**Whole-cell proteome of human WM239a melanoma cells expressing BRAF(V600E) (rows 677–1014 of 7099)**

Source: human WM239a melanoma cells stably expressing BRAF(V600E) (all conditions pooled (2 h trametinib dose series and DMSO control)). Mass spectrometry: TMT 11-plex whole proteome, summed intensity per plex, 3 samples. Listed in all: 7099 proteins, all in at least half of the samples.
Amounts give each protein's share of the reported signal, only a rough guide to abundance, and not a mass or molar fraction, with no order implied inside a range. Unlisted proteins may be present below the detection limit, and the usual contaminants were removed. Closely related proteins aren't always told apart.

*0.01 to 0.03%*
ABCE1 (ATP-binding cassette sub-family E member 1); ABCF1 (ATP-binding cassette sub-family F member 1); ABCF2 (ATP-binding cassette sub-family F member 2); ACADVL (Very long-chain specific acyl-CoA dehydrogenase, mitochondrial); ACAT2 (Acetyl-CoA acetyltransferase, cytosolic); ACSS3 (Acyl-CoA synthetase short-chain family member 3, mitochondrial); ADAR (Double-stranded RNA-specific adenosine deaminase); ADSL (Adenylosuccinate lyase); AFG3L2 (Mitochondrial inner membrane m-AAA protease component AFG3L2).
AGK (Acylglycerol kinase, mitochondrial); AGPS (Alkyldihydroxyacetonephosphate synthase, peroxisomal); AKR7A2 (Aflatoxin B1 aldehyde reductase member 2); ALDH9A1 (4-trimethylaminobutyraldehyde dehydrogenase); AP2A1 (AP-2 complex subunit alpha-1); AP3B1 (AP-3 complex subunit beta-1); AP3D1 (AP-3 complex subunit delta-1); APEX1 (DNA repair nuclease/redox regulator APEX1); API5 (Apoptosis inhibitor 5).
APRT (Adenine phosphoribosyltransferase); ARHGEF1 (Rho guanine nucleotide exchange factor 1); ARHGEF2 (Rho guanine nucleotide exchange factor 2); ASPH (Aspartyl/asparaginyl beta-hydroxylase); ATOX1 (Copper transport protein ATOX1); ATP2B1 (Plasma membrane calcium-transporting ATPase 1); ATP5F1C (ATP synthase F(1) complex subunit gamma, mitochondrial); ATP5PB (ATP synthase peripheral stalk subunit b, mitochondrial); ATXN10 (Ataxin-10).
ATXN2L (Ataxin-2-like protein); BAG6 (Large proline-rich protein BAG6); BANF1 (Barrier-to-autointegration factor); BPNT1 (3'(2'),5'-bisphosphate nucleotidase 1); BSG (Basigin); BUB3 (Mitotic checkpoint protein BUB3); CAB39 (Calcium-binding protein 39); CACYBP (Calcyclin-binding protein); CAPNS1 (Calpain small subunit 1).
CARS1 (Cysteine--tRNA ligase, cytoplasmic); CASP8 (Caspase-8); CCDC47 (PAT complex subunit CCDC47); CDC42 (Cell division control protein 42 homolog); CDH2 (Cadherin-2); CDK2 (Cyclin-dependent kinase 2); CEP170 (Centrosomal protein of 170 kDa); CHCHD3 (MICOS complex subunit MIC19); CLCN7 (H(+)/Cl(-) exchange transporter 7).
CLUH (Clustered mitochondria protein homolog); CNN3 (Calponin-3); COMT (Catechol O-methyltransferase); COPS2 (COP9 signalosome complex subunit 2); COX7A2 (Cytochrome c oxidase subunit 7A2, mitochondrial); CPNE3 (Copine-3); CPOX (Oxygen-dependent coproporphyrinogen-III oxidase, mitochondrial); CRTAP (Cartilage-associated protein); CSNK2A1/CSNK2A3 (Casein kinase II subunit alpha).
CTPS1 (CTP synthase 1); CTSB (Cathepsin B); CUL1 (Cullin-1); CYFIP1 (Cytoplasmic FMR1-interacting protein 1); CYRIB (CYFIP-related Rac1 interactor B); DBNL (Drebrin-like protein); DCTN1 (Dynactin subunit 1); DCTN2 (Dynactin subunit 2); DDT/DDTL (D-dopachrome decarboxylase).
DDX18 (ATP-dependent RNA helicase DDX18); DDX19A (ATP-dependent RNA helicase DDX19A); DDX6 (Probable ATP-dependent RNA helicase DDX6); DECR1 (2,4-dienoyl-CoA reductase [(3E)-enoyl-CoA-producing], mitochondrial); DEK (Protein DEK); DHX30 (ATP-dependent RNA helicase DHX30); DIAPH1 (Protein diaphanous homolog 1); DLAT (Dihydrolipoyllysine-residue acetyltransferase component of pyruvate dehydrogenase complex, mitochondrial); DLST (Dihydrolipoyllysine-residue succinyltransferase component of 2-oxoglutarate dehydrogenase complex, mitochondrial).
DNAJB1 (DnaJ homolog subfamily B member 1); DNAJB11 (DnaJ homolog subfamily B member 11); DNAJC3 (DnaJ homolog subfamily C member 3); DNAJC8 (DnaJ homolog subfamily C member 8); DNM1L (Dynamin-1-like protein); DNM2 (Dynamin-2); DNMT1 (DNA (cytosine-5)-methyltransferase 1); DRG1 (Developmentally-regulated GTP-binding protein 1); DST (Dystonin).
DYNC1I2 (Cytoplasmic dynein 1 intermediate chain 2); DYNC1LI1 (Cytoplasmic dynein 1 light intermediate chain 1); DYNLL1 (Dynein light chain 1, cytoplasmic); ECH1 (Delta(3,5)-Delta(2,4)-dienoyl-CoA isomerase, mitochondrial); ECPAS (Proteasome adapter and scaffold protein ECM29); EIF3E (Eukaryotic translation initiation factor 3 subunit E); EIF3F (Eukaryotic translation initiation factor 3 subunit F); EIF3G (Eukaryotic translation initiation factor 3 subunit G); EIF3J (Eukaryotic translation initiation factor 3 subunit J).
EIF3K (Eukaryotic translation initiation factor 3 subunit K); EIF3M (Eukaryotic translation initiation factor 3 subunit M); EIF4A3 (Eukaryotic initiation factor 4A-III); EIF5 (Eukaryotic translation initiation factor 5); ELOB (Elongin-B); ERLIN2 (Erlin-2); ERO1A (ERO1-like protein alpha); ESD (S-formylglutathione hydrolase); ESYT2 (Extended synaptotagmin-2).
EWSR1 (RNA-binding protein EWS); FAH (Fumarylacetoacetase); FAM120A (Constitutive coactivator of PPAR-gamma-like protein 1); FAM210A (Protein FAM210A); FARSA (Phenylalanine--tRNA ligase alpha subunit); FDPS (Farnesyl pyrophosphate synthase); FEN1 (Flap endonuclease 1); FKBP10 (Peptidyl-prolyl cis-trans isomerase FKBP10); FKBP3 (Peptidyl-prolyl cis-trans isomerase FKBP3).
FLII (Protein flightless-1 homolog); FUBP3 (Far upstream element-binding protein 3); GALE (UDP-glucose 4-epimerase); GBA1 (Lysosomal acid glucosylceramidase); GBE1 (1,4-alpha-glucan-branching enzyme); GDF15 (Growth/differentiation factor 15); GDI1 (Rab GDP dissociation inhibitor alpha); GGH (Gamma-glutamyl hydrolase); GLOD4 (Glyoxalase domain-containing protein 4).
GLRX3 (Glutaredoxin-3); GLUD1 (Glutamate dehydrogenase 1, mitochondrial); GNPDA1 (Glucosamine-6-phosphate deaminase 1); GOT1 (Aspartate aminotransferase, cytoplasmic); GPNMB (Transmembrane glycoprotein NMB); GPX1 (Glutathione peroxidase 1); GPX8 (Probable glutathione peroxidase 8); GRPEL1 (GrpE protein homolog 1, mitochondrial); GSS (Glutathione synthetase).
GSTK1 (Glutathione S-transferase kappa 1); GTPBP4 (GTP-binding protein 4); H1-2 (Histone H1.2); H1-4 (Histone H1.4); H2AC21 (Histone H2A type 2-B); H2AZ2/H2AZ1 (Histone H2A.V); HDAC1 (Histone deacetylase 1); HDGF (Hepatoma-derived growth factor); HEXA (Beta-hexosaminidase subunit alpha).
HK2 (Hexokinase-2); HM13 (Signal peptide peptidase); HNRNPDL (Heterogeneous nuclear ribonucleoprotein D-like); HNRNPF (Heterogeneous nuclear ribonucleoprotein F); HNRNPH3 (Heterogeneous nuclear ribonucleoprotein H3); HPCAL1/HPCA (Hippocalcin-like protein 1); HSD17B11 (Estradiol 17-beta-dehydrogenase 11); HSD17B12 (Very-long-chain 3-oxoacyl-CoA reductase); HUWE1 (E3 ubiquitin-protein ligase HUWE1).
IKBIP (Inhibitor of nuclear factor kappa-B kinase-interacting protein); IMPA1 (Inositol monophosphatase 1); IPO4 (Importin-4); ITGB1 (Integrin beta-1); ITPA (Inosine triphosphate pyrophosphatase); ITPR2 (Inositol 1,4,5-trisphosphate-gated calcium channel ITPR2); KPNA2 (Importin subunit alpha-1); KPNA4 (Importin subunit alpha-3); LAMB1 (Laminin subunit beta-1).
LAMC1 (Laminin subunit gamma-1); LAMP1 (Lysosome-associated membrane glycoprotein 1); LARP1 (La-related protein 1); LETM1 (Mitochondrial proton/calcium exchanger protein); LGALS3BP (Galectin-3-binding protein); LMAN2 (Vesicular integral-membrane protein VIP36); LRPAP1 (Alpha-2-macroglobulin receptor-associated protein); LRRFIP1 (Leucine-rich repeat flightless-interacting protein 1); LTA4H (Leukotriene A-4 hydrolase).
LUC7L3 (Luc7-like protein 3); MACF1 (Microtubule-actin cross-linking factor 1, isoforms 1/2/3/4/5); MCCC2 (Methylcrotonoyl-CoA carboxylase beta chain, mitochondrial); MCM2 (DNA replication licensing factor MCM2); MCM4 (DNA replication licensing factor MCM4); ME1 (NADP-dependent malic enzyme); ME2 (NAD-dependent malic enzyme, mitochondrial); MLEC (Malectin); MRTO4 (mRNA turnover protein 4 homolog).
MT-CO2 (Cytochrome c oxidase subunit 2); MTA2 (Metastasis-associated protein MTA2); MTDH (Protein LYRIC); MTHFD1L (Monofunctional C1-tetrahydrofolate synthase, mitochondrial); MYDGF (Myeloid-derived growth factor); NAA15 (N-alpha-acetyltransferase 15, NatA auxiliary subunit); NANS (N-acetylneuraminate-9-phosphate synthase); NCAPD2 (Condensin complex subunit 1); NCKAP1 (Nck-associated protein 1).
NDRG1 (Protein NDRG1); NEDD4L (E3 ubiquitin-protein ligase NEDD4-like); NIT2 (Omega-amidase NIT2); NOM1 (Nucleolar MIF4G domain-containing protein 1); NOMO1 (BOS complex subunit NOMO1); NOP2 (28S rRNA (cytosine(4447)-C(5))-methyltransferase); NOP56 (Nucleolar protein 56); NPC2 (NPC intracellular cholesterol transporter 2); NRP2 (Neuropilin-2).
NUP205 (Nuclear pore complex protein Nup205); NUTF2 (Nuclear transport factor 2); OGDH (2-oxoglutarate dehydrogenase complex component E1); OPA1 (Dynamin-like GTPase OPA1, mitochondrial); OTUB1 (Ubiquitin thioesterase OTUB1); P4HA1 (Prolyl 4-hydroxylase subunit alpha-1); PABPC4 (Polyadenylate-binding protein 4); PABPN1 (Polyadenylate-binding protein 2); PAFAH1B1 (Platelet-activating factor acetylhydrolase IB subunit beta).
PCMT1 (Protein-L-isoaspartate(D-aspartate) O-methyltransferase); PDAP1 (28 kDa heat- and acid-stable phosphoprotein); PDHA1 (Pyruvate dehydrogenase E1 component subunit alpha, somatic form, mitochondrial); PDHB (Pyruvate dehydrogenase E1 component subunit beta, mitochondrial); PDS5B (Sister chromatid cohesion protein PDS5 homolog B); PEBP1 (Phosphatidylethanolamine-binding protein 1); PES1 (Pescadillo homolog); PFDN1 (Prefoldin subunit 1); PFDN2 (Prefoldin subunit 2).
PFDN6 (Prefoldin subunit 6); PIR (Pirin); PITPNB (Phosphatidylinositol transfer protein beta isoform); PLCG1 (1-phosphatidylinositol 4,5-bisphosphate phosphodiesterase gamma-1); PLOD3 (Multifunctional procollagen lysine hydroxylase and glycosyltransferase LH3); PMPCB (Mitochondrial-processing peptidase subunit beta); PNPT1 (Polyribonucleotide nucleotidyltransferase 1, mitochondrial); POLDIP2 (Polymerase delta-interacting protein 2); POR (NADPH--cytochrome P450 reductase).
PPA1 (Inorganic pyrophosphatase); PPFIBP1 (Liprin-beta-1); PPM1G (Protein phosphatase 1G); PPP2CA (Serine/threonine-protein phosphatase 2A catalytic subunit alpha isoform); PPP2R2A (Serine/threonine-protein phosphatase 2A 55 kDa regulatory subunit B alpha isoform); PPP5C (Serine/threonine-protein phosphatase 5); PPT1 (Palmitoyl-protein thioesterase 1); PRPS2 (Ribose-phosphate pyrophosphokinase 2); PRRC2C (Protein PRRC2C).
PSMA5 (Proteasome subunit alpha type-5); PSMB5 (Proteasome subunit beta type-5); PSMB6 (Proteasome subunit beta type-6); PSMB7 (Proteasome subunit beta type-7); PSMD14 (26S proteasome non-ATPase regulatory subunit 14); PSMD4 (26S proteasome non-ATPase regulatory subunit 4); PSMD5 (26S proteasome non-ATPase regulatory subunit 5); PSMD6 (26S proteasome non-ATPase regulatory subunit 6); PSMD7 (26S proteasome non-ATPase regulatory subunit 7).
PSME2 (Proteasome activator complex subunit 2); PSME3 (Proteasome activator complex subunit 3); PSPC1 (Paraspeckle component 1); PUF60 (Poly(U)-binding-splicing factor PUF60); PURB (Transcriptional regulator protein Pur-beta); RAB13 (Ras-related protein Rab-13); RAB1B (Ras-related protein Rab-1B); RAB3GAP2 (Rab3 GTPase-activating protein non-catalytic subunit); RAB6A (Ras-related protein Rab-6A).
RAD23A (UV excision repair protein RAD23 homolog A); RAP1B (Ras-related protein Rap-1b); RBM14 (RNA-binding protein 14); RBM3 (RNA-binding protein 3); RIN2 (Ras and Rab interactor 2); RPA1 (Replication protein A 70 kDa DNA-binding subunit); RPL29 (Large ribosomal subunit protein eL29); RPL38 (Large ribosomal subunit protein eL38); RPS6KA3 (Ribosomal protein S6 kinase alpha-3).
RRM1 (Ribonucleoside-diphosphate reductase large subunit); SACM1L (Phosphatidylinositol-3-phosphatase SAC1); SAE1 (SUMO-activating enzyme subunit 1); SAFB (Scaffold attachment factor B1); SCARB2 (Lysosome membrane protein 2); SCP2 (Sterol carrier protein 2); SDHA (Succinate dehydrogenase [ubiquinone] flavoprotein subunit, mitochondrial); SEC23A (Protein transport protein Sec23A); SEC31A (Protein transport protein Sec31A).
SEPTIN11 (Septin-11); SERPINA3 (Alpha-1-antichymotrypsin); SERPINB1 (Leukocyte elastase inhibitor); SF3A3 (Splicing factor 3A subunit 3); SFXN1 (Sideroflexin-1); SH3BGRL (Adapter SH3BGRL); SH3KBP1 (SH3 domain-containing kinase-binding protein 1); SKP1 (S-phase kinase-associated protein 1); SLC25A12 (Electrogenic aspartate/glutamate antiporter SLC25A12, mitochondrial).
SLIRP (SRA stem-loop-interacting RNA-binding protein, mitochondrial); SMARCA4 (SWI/SNF-related matrix-associated actin-dependent regulator of chromatin subfamily A member 4); SMARCA5 (SWI/SNF-related matrix-associated actin-dependent regulator of chromatin subfamily A member 5); SMARCC1 (SWI/SNF complex subunit SMARCC1); SMS (Spermine synthase); SNCA (Alpha-synuclein); SNRPA (U1 small nuclear ribonucleoprotein A); SNRPA1 (U2 small nuclear ribonucleoprotein A'); SNRPD3 (Small nuclear ribonucleoprotein Sm D3).
SNX1 (Sorting nexin-1); SNX5 (Sorting nexin-5); SNX6 (Sorting nexin-6); SPRY4 (Protein sprouty homolog 4); SRM (Spermidine synthase); SRP14 (Signal recognition particle 14 kDa protein); SRP54 (Signal recognition particle subunit SRP54); SRP72 (Signal recognition particle subunit SRP72); SRP9 (Signal recognition particle 9 kDa protein).
SRPRA (Signal recognition particle receptor subunit alpha); SRSF2 (Serine/arginine-rich splicing factor 2); SSR1 (Translocon-associated protein subunit alpha); SSRP1 (FACT complex subunit SSRP1); STMN1 (Stathmin); STOM (Stomatin); STT3B (Dolichyl-diphosphooligosaccharide--protein glycosyltransferase subunit STT3B); SUCLA2 (Succinate--CoA ligase [ADP-forming] subunit beta, mitochondrial); SUCLG1 (Succinate--CoA ligase [ADP/GDP-forming] subunit alpha, mitochondrial).
SURF4 (Surfeit locus protein 4); SWAP70 (Switch-associated protein 70); TECR (Very-long-chain enoyl-CoA reductase); THRAP3 (Thyroid hormone receptor-associated protein 3); TIMM50 (Mitochondrial import inner membrane translocase subunit TIM50); TLN2 (Talin-2); TMED9 (Transmembrane emp24 domain-containing protein 9); TMEM109 (Voltage-gated monoatomic cation channel TMEM109); TMPO (Lamina-associated polypeptide 2, isoform alpha).
TMX1 (Thioredoxin-related transmembrane protein 1); TMX3 (Protein disulfide-isomerase TMX3); TOMM40 (Mitochondrial import receptor subunit TOM40 homolog); TOMM70 (Mitochondrial import receptor subunit TOM70); TOP2B (DNA topoisomerase 2-beta); TOR1AIP1 (Torsin-1A-interacting protein 1); TPD52L2 (Tumor protein D54); TSN (Translin); TXLNA (Alpha-taxilin).
TXNDC12 (Thioredoxin domain-containing protein 12); TXNDC17 (Thioredoxin domain-containing protein 17); TXNL1 (Thioredoxin-like protein 1); TYMS (Thymidylate synthase); UBAP2L (Ubiquitin-associated protein 2-like); UBE2I (SUMO-conjugating enzyme UBC9); UBR4 (E3 ubiquitin-protein ligase UBR4); UCHL5 (Ubiquitin carboxyl-terminal hydrolase isozyme L5); UFL1 (E3 UFM1-protein ligase 1).
UFM1 (Ubiquitin-fold modifier 1); UMPS (Uridine 5'-monophosphate synthase); UNC45A (Protein unc-45 homolog A); UPF1 (Regulator of nonsense transcripts 1); UPP1 (Uridine phosphorylase 1); UQCRB (Cytochrome b-c1 complex subunit 7); UQCRFS1/UQCRFS1P1 (Cytochrome b-c1 complex subunit Rieske, mitochondrial); VAPB (Vesicle-associated membrane protein-associated protein B/C); VASP (Vasodilator-stimulated phosphoprotein).
VBP1 (Prefoldin subunit 3); VPS35 (Vacuolar protein sorting-associated protein 35); VPS4B (Vacuolar protein sorting-associated protein 4B); YWHAH (14-3-3 protein eta); ZC3H15 (Zinc finger CCCH domain-containing protein 15).